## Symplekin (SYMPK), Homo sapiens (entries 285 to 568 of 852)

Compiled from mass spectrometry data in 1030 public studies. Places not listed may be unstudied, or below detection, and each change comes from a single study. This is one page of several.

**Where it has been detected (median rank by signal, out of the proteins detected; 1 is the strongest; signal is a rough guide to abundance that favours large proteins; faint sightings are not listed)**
* HUVEC [rank 1900 of 6500 (5 studies, 1700 to 3300)]
* kidney endothelial cells [rank 2200 of 8500 (1 study)]
* HFF-1 cells (Homo sapiens with Human betaherpesvirus 5) [rank 1700 of 5100 (1 study)]
* cortical organoids [rank 1700 of 4900 (4 studies, 1600 to 2000)]
* EA.hy926 cells [rank 2100 of 7900 (2 studies, 2000 to 2200)]
* pluripotent stem cell-derived neurons [rank 1500 of 4100 (1 study)]
* cerebral organoids [rank 1900 of 6100 (6 studies, 1400 to 2200)]
* NCI-H1650 cells [rank 1400 of 3300 (1 study)]
* CD4+ CAR-T cells [rank 1700 of 5100 (1 study)]
* astrocytes (Homo sapiens with Human immunodeficiency virus 1 with Severe acute respiratory syndrome coronavirus 2) [rank 1800 of 5600 (1 study)]
* HBEC3-KT cells [rank 1600 of 4600 (1 study)]
* LS174T cells [rank 1600 of 4700 (2 studies, 1200 to 2100)]
* trophectoderm-like cells [rank 2200 of 8600 (1 study)]
* monocytes [rank 1500 of 3900 (1 study)]
* Ramos cells [rank 1600 of 4500 (5 studies, 920 to 2100)]
* HEK293 Flp-In cells [rank 2200 of 8400 (1 study)]
* cancer-associated fibroblasts [rank 2000 of 6700 (2 studies, 900 to 3100)]
* Hs 578T cells [rank 1800 of 5600 (2 studies)]
* DKFZ-BT40 cells [rank 1800 of 5600 (1 study)]
* lung endothelial cells [rank 2200 of 8500 (1 study)]
* induced neurons [rank 2000 of 6700 (4 studies, 980 to 2300)]
* HFF-1 cells [rank 1800 of 5400 (3 studies, 1600 to 3600)]
* RMG-1 cells [rank 1200 of 2500 (1 study)]
* T47D cells [rank 1700 of 4800 (7 studies, 390 to 3300)]
* mobilized peripheral blood CD34+ cells [rank 2200 of 8300 (1 study)]
* KM12C cells [rank 2000 of 6800 (1 study)]
* SW620 cells [rank 2000 of 6500 (5 studies, 920 to 2200)]
* HUVEC-CS cells [rank 1900 of 5900 (1 study)]
* leukemic stem/progenitor cells [rank 2200 of 7800 (1 study)]
* MEG-01 cells [rank 2100 of 7300 (2 studies, 1600 to 2600)]
* thymus [rank 1400 of 3100 (1 study)]
* CD3+ T cells [rank 1400 of 3100 (1 study)]
* UPMM3 cells [rank 1400 of 3200 (1 study)]
* colon organoids [rank 1800 of 5400 (2 studies, 860 to 2800)]
* SW480 and SW620 cells [rank 1500 of 3700 (1 study)]
* NBL-S cells [rank 1600 of 3900 (1 study)]
* SW1710 cells [rank 1300 of 2500 (1 study)]
* DLD-1 cells [rank 1500 of 3800 (9 studies, middle half 1400 to 2300)]
* cardiac endothelial cells [rank 2300 of 8400 (1 study)]
* MCF10A cells [rank 2000 of 6300 (7 studies, 270 to 2500)]
* HaCaT cells [rank 2100 of 7100 (4 studies, 890 to 2300)]
* A549-ACE2 cells [rank 1900 of 5700 (3 studies, 600 to 2200)]
* N/TERT keratinocytes [rank 1700 of 4700 (1 study)]
* VM-Cub-1 cells [rank 1200 of 2400 (1 study)]
* induced regulatory T cells [rank 1500 of 3500 (1 study)]
* liver endothelial cells [rank 2300 of 8400 (1 study)]
* HPNE cells [rank 1800 of 4900 (1 study)]
* prostate tumor orthograft (Homo sapiens with Mus musculus) [rank 1400 of 3000 (1 study)]
* pancreatic tumor [rank 2300 of 8200 (2 studies, 1700 to 2900)]
* MCF-7 cells [rank 1900 of 5600 (24 studies, middle half 1500 to 2300)]
* colorectal cancer organoids [rank 2000 of 6200 (3 studies, 1000 to 2100)]
* valve interstitial cells [rank 2200 of 7600 (1 study)]
* H460 cells [rank 1800 of 4800 (2 studies, 1600 to 1900)]
* iPSC-derived podocytes [rank 1500 of 3400 (1 study)]
* iPSC-derived neurons [rank 2100 of 6800 (6 studies, 1400 to 3600)]
* MelJuSo cells [rank 1800 of 5000 (2 studies, 1800 to 1900)]
* RT-112 cells [rank 1300 of 2600 (1 study)]
* activated CD4+ T cells [rank 1500 of 3400 (1 study)]
* astrocytes [rank 1900 of 5600 (1 study)]
* astrocytes (Homo sapiens with Severe acute respiratory syndrome coronavirus 2) [rank 1900 of 5600 (1 study)]
* tumor pericytes [rank 1900 of 5600 (1 study)]
* iPSC-derived midbrain progenitor cells [rank 2100 of 6700 (1 study)]
* RPMI-8226 cells [rank 2000 of 6200 (2 studies, 1700 to 2300)]
* blood outgrowth endothelial cells [rank 2400 of 8300 (1 study)]
* Huh7 xenograft tumor (Homo sapiens with Mus musculus) [rank 1700 of 4400 (1 study)]
* differentiated neural progenitor cells [rank 2000 of 5900 (1 study)]
* ChiPS4 cells [rank 1600 of 3900 (1 study)]
* SQ20B cells [rank 1500 of 3200 (1 study)]
* pancreatic duct-like organoids [rank 1900 of 5200 (2 studies, 1600 to 2100)]
* A549-ACE2 cells (Homo sapiens with Severe acute respiratory syndrome coronavirus 2) [rank 2000 of 5700 (3 studies, 770 to 2200)]
* SUP-T1 cells [rank 1500 of 3100 (1 study)]
* HT-29 cells [rank 2300 of 7500 (5 studies, 860 to 2600)]
* colorectal tumor [rank 2100 of 6600 (2 studies, 570 to 3700)]
* H4 cells [rank 1900 of 5100 (1 study)]
* T24 cells [rank 2100 of 6400 (2 studies, 1400 to 2800)]
* telencephalic organoids [rank 2000 of 5900 (1 study)]
* pancreatic cancer cell lines [rank 1600 of 3500 (1 study)]
* Huh1 cells [rank 2000 of 5900 (2 studies, 600 to 3500)]
* JSQ-3 cells [rank 1500 of 3300 (1 study)]
* SW1463 cells [rank 2500 of 8600 (1 study)]
* LOUCY cells [rank 1600 of 3600 (1 study)]
* U-87 MG cells [rank 2400 of 7900 (2 studies, 2100 to 2700)]
* C1R cells [rank 1300 of 2200 (1 study)]
* breast tumor [rank 2000 of 5700 (2 studies, 1700 to 2300)]
* BE(2)-C cells [rank 2000 of 5400 (2 studies, 1500 to 2500)]
* MRC-5 cells (Homo sapiens with Simian adenovirus Y25 with Severe acute respiratory syndrome coronavirus 2) [rank 2100 of 5900 (1 study)]
* KARPAS-45 cells [rank 1600 of 3400 (1 study)]
* NT2 cells [rank 2100 of 6100 (2 studies, 1400 to 2800)]
* MRC-5 cells [rank 2100 of 5900 (1 study)]
* OE33 cells [rank 1800 of 4600 (2 studies, 1200 to 2400)]
* SK-BR-3 cells [rank 2000 of 5600 (3 studies, 580 to 2600)]
* A549 cells (Homo sapiens with Severe acute respiratory syndrome coronavirus 2) [rank 1700 of 4100 (4 studies, 1400 to 2600)]
* DKFZ-BT66 cells [rank 2100 of 5700 (1 study)]
* CCRF-CEM cells [rank 1600 of 3600 (1 study)]
* THP-1 macrophages [rank 1900 of 4900 (7 studies, 1100 to 3200)]
* SK-OV-3 cells [rank 1800 of 4400 (4 studies, 1100 to 3000)]
* P12-ICHIKAWA cells [rank 1600 of 3300 (1 study)]
* EBC-1 cells [rank 2300 of 7100 (1 study)]
* organotypic epidermis [rank 2300 of 6700 (1 study)]
* melanoma [rank 2400 of 7400 (2 studies, 2300 to 2500)]
* OKF6/TERT1 cells [rank 1800 of 4100 (1 study)]
* pancreatic stellate cells [rank 1800 of 4200 (1 study)]
* H441 cells [rank 2400 of 7600 (3 studies, 1600 to 3400)]
* exocrine pancreas parenchyma [rank 2100 of 5900 (1 study)]
* MCF7-TR cells [rank 1600 of 3100 (1 study)]
* BxPC-3 cells [rank 1600 of 3400 (2 studies)]
* colon mucosa [rank 1800 of 4200 (3 studies, 860 to 2200)]
* HPB-ALL cells [rank 1600 of 3200 (1 study)]
* enteroids [rank 2200 of 6300 (1 study)]
* HCT-15 cells [rank 2100 of 5400 (1 study)]
* endothelial cells [rank 1900 of 4300 (1 study)]
* ALL-SIL cells [rank 1600 of 3300 (1 study)]
* lung tumor [rank 2100 of 5700 (4 studies, 1500 to 3600)]
* hCMEC/D3 cells [rank 2100 of 5500 (2 studies, 1200 to 3000)]
* glioblastoma cells [rank 2300 of 6400 (5 studies, 740 to 3400)]
* OVCAR-3 cells [rank 2700 of 8700 (2 studies, 2600 to 2700)]
* ventricular zone [rank 1400 of 2600 (1 study)]
* A2780 cells [rank 2400 of 7300 (3 studies, 2200 to 2800)]
* HSB-2 cells [rank 1600 of 3300 (1 study)]
* Capan-2 cells [rank 2000 of 4900 (1 study)]
* SK-MEL-147 cells [rank 2600 of 8000 (1 study)]
* NCH82 cells [rank 1500 of 2600 (1 study)]
* LNCaP cells [rank 2200 of 6000 (7 studies, 1200 to 3100)]
* LUHMES cells [rank 2000 of 4700 (2 studies)]
* DU145 cells [rank 2300 of 6200 (2 studies, 2000 to 2500)]
* CD4+CCR6+ T cells [rank 2000 of 5000 (1 study)]
* SK-MEL-239 cells [rank 2000 of 4700 (1 study)]
* A549-ACE2 cells (Homo sapiens with Severe acute respiratory syndrome-related coronavirus) [rank 2200 of 5700 (1 study)]
* MOLT-16 cells [rank 1700 of 3400 (1 study)]
* SK-MEL-2 cells [rank 2400 of 6600 (1 study)]
* BJ fibroblasts [rank 1500 of 2500 (1 study)]
* CD8+ T cell clones [rank 1600 of 2800 (1 study)]
* triple-negative breast cancer cells [rank 1400 of 2300 (1 study)]
* EGI-1 cells [rank 2200 of 5800 (1 study)]
* Patu-T cells [rank 1500 of 2800 (1 study)]
* nasal mucosa [rank 1900 of 4000 (1 study)]
* pancreatic cancer cells [rank 2400 of 6300 (3 studies, 950 to 3000)]
* kidney organoids [rank 1900 of 3800 (2 studies, 1600 to 2200)]
* cardiac organoids [rank 2100 of 5100 (2 studies, 1800 to 2500)]
* T cells [rank 2000 of 4400 (5 studies, 1200 to 2300)]
* OV231 cells [rank 2500 of 7200 (1 study)]
* colon cancer cells [rank 2400 of 6100 (1 study)]
* neuroblastoma cells [rank 1900 of 3800 (1 study)]
* 2102Ep cells [rank 1700 of 3200 (1 study)]
* iPSC-derived myoblasts [rank 2300 of 5700 (1 study)]
* hepatocytes [rank 2200 of 5200 (2 studies, 2100 to 2300)]
* A431/CCKBR cells [rank 1800 of 3500 (1 study)]
* HK-2 cells [rank 2100 of 4600 (2 studies, 1900 to 2200)]
* SCC-25 cells [rank 1800 of 3300 (1 study)]
* A431 cells [rank 2700 of 7900 (3 studies, 1600 to 2800)]
* HSC-6 cells [rank 1800 of 3200 (1 study)]
* vertebra bone marrow [rank 2300 of 5400 (1 study)]
* lung [rank 2900 of 8800 (3 studies, 1300 to 3100)]
* HPAF-II cells [rank 2200 of 4900 (1 study)]
* A375R cells [rank 2300 of 5600 (1 study)]
* NUGC cells [rank 1500 of 2200 (1 study)]
* glioma stem cells [rank 2600 of 7000 (3 studies, 1300 to 3100)]
* MKN cells [rank 1500 of 2200 (1 study)]
* cholangiocytes [rank 2700 of 7500 (1 study)]
* H1975 cells [rank 1700 of 3000 (1 study)]
* AML cells [rank 2400 of 6000 (3 studies, 2300 to 2700)]
* HT-1080 cells [rank 2200 of 5000 (5 studies, 710 to 2700)]
* RPE1 cells [rank 2300 of 5100 (2 studies, 2200 to 2300)]
* H1688 cells [rank 1500 of 2200 (1 study)]
* trophoblast stem cells [rank 2300 of 5200 (2 studies, 2000 to 2700)]
* LPS141 cells [rank 2600 of 6600 (1 study)]
* NCI-H1975 cells [rank 2400 of 5500 (2 studies, 1300 to 3500)]
* glioblastoma stem cells [rank 1700 of 2900 (2 studies, 1200 to 2200)]
* PEER cells [rank 1900 of 3400 (1 study)]
* double-positive cells [rank 2500 of 5800 (1 study)]
* dermal lymphatic endothelial cells [rank 2200 of 4600 (1 study)]
* neurons [rank 2500 of 5800 (1 study)]
* OCI cells [rank 1700 of 2900 (1 study)]
* ABC-1 cells [rank 1900 of 3300 (1 study)]
* mammary epithelial and breast cancer cell lines [rank 2100 of 4300 (1 study)]
* SCC61 cells [rank 1900 of 3300 (1 study)]
* visceral adipose tissue [rank 1600 of 2300 (1 study)]
* JHOC-5 cells [rank 2700 of 6900 (2 studies, 2100 to 3400)]
* UPMM2 cells [rank 1800 of 3000 (1 study)]
* U251 cells [rank 2700 of 6600 (2 studies, 2500 to 2900)]
* thyroid gland [rank 2100 of 4000 (1 study)]
* brainstem organoids [rank 1800 of 3000 (1 study)]
* hepatic stellate cells [rank 2700 of 6400 (1 study)]
* skin tumor [rank 2700 of 6500 (1 study)]
* H1944 cells [rank 1700 of 2700 (1 study)]
* BT12 cells [rank 1600 of 2400 (1 study)]
* WPMY-1 cells [rank 1900 of 3100 (1 study)]
* ovarian carcinoma [rank 2200 of 4400 (1 study)]
* IMR-32 cells [rank 1900 of 3200 (1 study)]
* umbilical vein endothelial cells [rank 2600 of 5900 (3 studies, 2000 to 3100)]
* MNT-1 cells [rank 2600 of 5800 (2 studies, 1500 to 3700)]
* low-grade serous ovarian carcinoma cell lines [rank 2500 of 5500 (1 study)]
* kidney [rank 2300 of 4500 (3 studies, 1500 to 3800)]
* SK-N-SH cells [rank 2000 of 3300 (1 study)]
* A1847 cells [rank 2300 of 4400 (1 study)]
* luminal progenitor cells [rank 2600 of 5800 (1 study)]
* HFF-1 cells (Homo sapiens with Monkeypox virus) [rank 1900 of 3000 (1 study)]
* adrenal gland [rank 2900 of 6900 (2 studies, 2000 to 3700)]
* GAMG cells [rank 2900 of 7000 (2 studies, 2400 to 3300)]
* low-density neutrophils [rank 2000 of 3200 (1 study)]
* PC-3 cells [rank 2600 of 5800 (10 studies, middle half 1700 to 3100)]
* SK-HEP-1 cells [rank 2100 of 3600 (1 study)]
* HD-MB03 cells [rank 2300 of 4300 (2 studies, 2200 to 2400)]
* retinal pigment epithelium [rank 2900 of 7100 (1 study)]
* monocytes (Homo sapiens with Zika virus) [rank 1900 of 2800 (1 study)]
* BT40 cells [rank 2400 of 4600 (1 study)]
* kidney cortex [rank 2800 of 6200 (1 study)]
* SK-N-SH cells (Homo sapiens with West Nile virus) [rank 2000 of 3200 (1 study)]
* RCC4 cells [rank 2800 of 6300 (1 study)]
* pericytes [rank 2900 of 6500 (1 study)]
* patient-derived tumoroids [rank 2900 of 6600 (1 study)]
* granulosa cells [rank 2600 of 5200 (2 studies, 1700 to 3400)]
* synovial fibroblasts [rank 2800 of 6000 (1 study)]
* pancreatic islets [rank 2700 of 5800 (2 studies, 2100 to 3400)]
* liver spheroids [rank 2800 of 5900 (1 study)]
* QBI-293 cells [rank 3000 of 7000 (1 study)]
* breast [rank 2900 of 6600 (2 studies, 1600 to 4200)]
* NT2-D1 cells [rank 2500 of 4800 (1 study)]
* HK-2 cells (Homo sapiens with Severe acute respiratory syndrome coronavirus 2) [rank 2400 of 4300 (1 study)]
* frontal lobe [rank 2000 of 2900 (1 study)]
* head and neck squamous cell carcinoma tumor [rank 3500 of 9200 (1 study)]
* KGN cells [rank 2300 of 4100 (3 studies, 2200 to 3200)]
* IMR-90 cells [rank 3200 of 7500 (1 study)]
* SK-N-SH cells (Homo sapiens with Japanese encephalitis virus) [rank 2100 of 3200 (1 study)]
* SK-N-BE(2)-C cells [rank 2500 of 4700 (1 study)]
* vertebra [rank 2800 of 5700 (1 study)]
* brain microvascular endothelial cells [rank 2600 of 4900 (5 studies, 1700 to 2900)]
* skin-derived mast cells [rank 2400 of 4100 (1 study)]
* RPTEC/TERT1 cells [rank 2300 of 4000 (1 study)]
* pericytes (Homo sapiens with Severe acute respiratory syndrome coronavirus 2) [rank 3000 of 6500 (1 study)]
* BLM cells [rank 3300 of 7700 (1 study)]
* H1792 cells [rank 2000 of 2900 (1 study)]
* iPSC-derived cardiomyocyte differentiation culture [rank 2500 of 4400 (1 study)]
* teratoma [rank 2200 of 3400 (1 study)]
* HFF cells infected with parasites (Toxoplasma gondii with Homo sapiens) [rank 2400 of 4000 (1 study)]
* MUTZ-3 cells [rank 2400 of 4200 (1 study)]
* iPSC-derived cortical neurons [rank 2800 of 5500 (2 studies, 2400 to 3200)]
* patient-derived glioblastoma cells [rank 2400 of 4100 (1 study)]
* LX-2 cells [rank 3200 of 7300 (2 studies, 3100 to 3300)]
* iPSC-derived dopaminergic neurons [rank 3500 of 8800 (1 study)]
* pancreas [rank 3000 of 6300 (2 studies, 2500 to 3400)]
* OV81.2 cells [rank 3200 of 7200 (1 study)]
* craniopharyngioma [rank 2300 of 3600 (1 study)]
* IGROV1 cells [rank 2700 of 5200 (1 study)]
* pericytes (Homo sapiens with Human immunodeficiency virus 1 with Severe acute respiratory syndrome coronavirus 2) [rank 3000 of 6500 (1 study)]
* mature monocyte-derived dendritic cells (Homo sapiens with human herpesvirus 2) [rank 2300 of 3800 (1 study)]
* dentate gyrus [rank 2700 of 4900 (1 study)]
* bone marrow stromal stem cells [rank 2300 of 3700 (1 study)]
* diffuse intrinsic pontine glioma cells [rank 2200 of 3300 (1 study)]
* brain [rank 2900 of 5700 (2 studies, 2200 to 3500)]
* mature monocyte-derived dendritic cells (Homo sapiens with human herpesvirus 1) [rank 2400 of 3800 (1 study)]
* heart left ventricle [rank 3200 of 6800 (2 studies, 2300 to 4100)]
* intestinal epithelial cell monolayers [rank 2900 of 5500 (1 study)]
* AGS cells [rank 2800 of 5300 (3 studies, 2600 to 3000)]
* bone marrow mesenchymal stromal cells [rank 2900 of 5800 (1 study)]
* monocyte-derived mature dendritic cells (Homo sapiens with Human alphaherpesvirus 1) [rank 2400 of 3900 (1 study)]
* skeletal muscle myotubes [rank 2200 of 3300 (1 study)]
* bile duct [rank 2600 of 4600 (1 study)]
* AC16 cells [rank 3100 of 6500 (2 studies, 2900 to 3300)]
* BeWo b30 cells [rank 2300 of 3400 (1 study)]
* 143B cells [rank 2600 of 4500 (1 study)]
* lung microvascular endothelial cells [rank 2700 of 4600 (1 study)]
* liver [rank 2800 of 5100 (7 studies, 360 to 4200)]
* skull [rank 2800 of 5100 (1 study)]
* SiHa cells (Homo sapiens with Human papillomavirus type 16) [rank 2500 of 3900 (1 study)]
* Panc-1 cells [rank 3200 of 6600 (5 studies, 1600 to 4500)]
* C3A cells [rank 2300 of 3400 (1 study)]
* colon [rank 2700 of 4600 (4 studies, 1800 to 3300)]
* HEL cells [rank 2900 of 5500 (1 study)]
* monocyte-derived mature dendritic cells [rank 2500 of 3900 (1 study)]
* lung adenocarcinoma cells [rank 3300 of 7100 (2 studies, 1500 to 5100)]
* QH cells [rank 2400 of 3500 (1 study)]
* tonsil [rank 2800 of 5000 (1 study)]
* skull bone marrow [rank 2600 of 4300 (1 study)]
* liver metastasis [rank 3300 of 7000 (1 study)]
* paraganglioma [rank 2300 of 3500 (1 study)]
* pelvis [rank 3000 of 5400 (1 study)]
* esophagus [rank 3100 of 5900 (2 studies, 3000 to 3200)]
* pelvis bone marrow [rank 3000 of 5500 (1 study)]
* NLF cells [rank 2400 of 3600 (1 study)]
* limbal epithelial stem cells [rank 2600 of 4100 (1 study)]
* H4 neuroglioma cells [rank 2400 of 3500 (1 study)]
* H1299 cells [rank 3600 of 7500 (2 studies, 2100 to 5000)]
* MDA-MB-415 cells [rank 2600 of 4000 (1 study)]